Maestro heat-like repeat-containing protein family member 1 homolog (hpo-27), Caenorhabditis elegans

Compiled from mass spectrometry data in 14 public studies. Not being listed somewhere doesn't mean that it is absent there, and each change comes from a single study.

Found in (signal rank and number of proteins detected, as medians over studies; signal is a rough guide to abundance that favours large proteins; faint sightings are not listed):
• young adult — #1500 of 5200 (2 studies, 620 to 2300)
• whole animal — #2500 of 5000 (3 studies, 2000 to 2900)
• larva — #2000 of 3300 (1 study)
• whole organism — #2700 of 4900 (2 studies, 2100 to 3300)
• whole body — #3000 of 5200 (5 studies, 1300 to 3800)
• L4 larva — #3400 of 6000 (1 study)

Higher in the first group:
• day 15 vs day 1 of adulthood, wild type — whole adult C. elegans worms — 2.2x (n=4)
• tif-1A RNAi vs control RNAi at adult day 12 — whole adult Caenorhabditis elegans worms fed E. coli HT115 — 1.6x (n=5)

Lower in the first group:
• added Hsp17 vs no added chaperone — soluble fraction of lysate from non-synchronized hsp-17 deletion Caenorhabditis elegans heated at 37 °C — 3x (n=4)

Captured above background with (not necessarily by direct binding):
• Sip1 pull-down vs pre-immune serum control, at 20 °C — antiserum co-immunoprecipitations from lysate of mixed-stage Caenorhabditis elegans worms — 5.1x (n=3)
• Hsp16.2 pull-down vs pre-immune serum control, at 20 °C — antiserum co-immunoprecipitations from lysate of mixed-stage Caenorhabditis elegans worms — 4.5x (n=3)